**Lsm8 (U6 snRNA-associated Sm-like protein LSm8) in Rattus norvegicus**

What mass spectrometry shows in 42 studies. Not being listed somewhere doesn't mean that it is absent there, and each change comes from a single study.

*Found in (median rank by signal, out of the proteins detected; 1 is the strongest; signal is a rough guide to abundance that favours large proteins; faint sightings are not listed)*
- oligodendrocyte precursor cells; rank 670 of 3400 (1 study)
- NR8383 cells; rank 980 of 6000 (1 study)
- glomerulus; rank 1000 of 6200 (1 study)
- kidney tubules; rank 1300 of 5900 (1 study)
- atrial cardiomyocytes; rank 1100 of 4400 (1 study)
- INS-1E cells; rank 1400 of 6300 (2 studies, 1300 to 1500)
- testis; rank 1200 of 4400 (2 studies)
- spinal cord; rank 1500 of 6700 (2 studies, 1400 to 1700)
- bone marrow mesenchymal stromal cells; rank 1700 of 7300 (1 study)
- cardiomyocytes; rank 1300 of 3500 (2 studies, 970 to 1700)
- submandibular gland; rank 1600 of 4700 (1 study)
- heart primordium; rank 2000 of 7200 (1 study)
- ovary; rank 1100 of 2400 (1 study)
- primitive heart tube; rank 2100 of 7100 (1 study)
- PC12 cells; rank 1600 of 3700 (2 studies, 760 to 2300)
- thymus; rank 1600 of 3800 (1 study)
- lung; rank 2300 of 7600 (2 studies, 1800 to 2900)
- kidney; rank 2300 of 6500 (2 studies, 2200 to 2400)
- trigeminal ganglion; rank 2000 of 4800 (1 study)
- astrocytes; rank 2000 of 3700 (1 study)
- hippocampus; rank 2600 of 5600 (5 studies, 2300 to 5400)
- heart; rank 2400 of 4600 (3 studies, 1800 to 4200)
- brain; rank 2100 of 3300 (3 studies, 1900 to 2100)
- liver; rank 2200 of 3700 (3 studies, 1900 to 2700)
- INS-1 cells; rank 2600 of 5000 (1 study)
- skeletal muscle; rank 2300 of 3400 (1 study)
- cortical neurons; rank 2700 of 4700 (1 study)
- RCS cells; rank 2300 of 3400 (1 study)
- Sertoli cells; rank 3100 of 4400 (1 study)
- cultured neuronal cells; rank 3700 of 6300 (1 study)
- neurointermediate lobe of pituitary; rank 4400 of 7000 (1 study)

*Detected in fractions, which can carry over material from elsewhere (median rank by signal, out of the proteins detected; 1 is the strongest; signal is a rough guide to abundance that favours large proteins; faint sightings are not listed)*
- INS-1E cells, nucleus; rank 490 of 9300 (1 study)
- INS-1E cells, cytoplasm; rank 1700 of 6800 (1 study)
- INS-1E cells, membranes; rank 2700 of 9300 (1 study)

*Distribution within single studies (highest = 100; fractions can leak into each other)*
- testis 100, lung 57, kidney 43, skeletal muscle 34
- fractions of INS-1E cells: nucleus 100, cytoplasm 17, whole 17, membranes 7

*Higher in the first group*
- 7-day myotubes vs undifferentiated myoblasts, in membrane-enriched fraction of rat L6 myoblast cell line differentiated into myotubes: 1.8-fold (n=3)
- Torin1 vs untreated, wild type, in rat RCS chondrosarcoma cells: 1.6-fold (n=4)
- Torin1 vs untreated, Fam134a knockout, in rat RCS chondrosarcoma cells: 1.7-fold (n=4)

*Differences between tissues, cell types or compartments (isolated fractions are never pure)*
- cardiac fibroblasts vs cardiomyocytes, in Rattus norvegicus: quantified only in cardiomyocytes (n=3)
- cytoplasm vs total lysate, in Rattus norvegicus INS-1E cells: 1.5-fold lower (n=3)
- membrane fraction vs total lysate, in Rattus norvegicus INS-1E cells: 2.8-fold lower (n=3)
- nucleus vs total lysate, in Rattus norvegicus INS-1E cells: 5.7-fold higher (n=3)
- testis vs kidney, in Rattus norvegicus: 2.4-fold higher (n=4)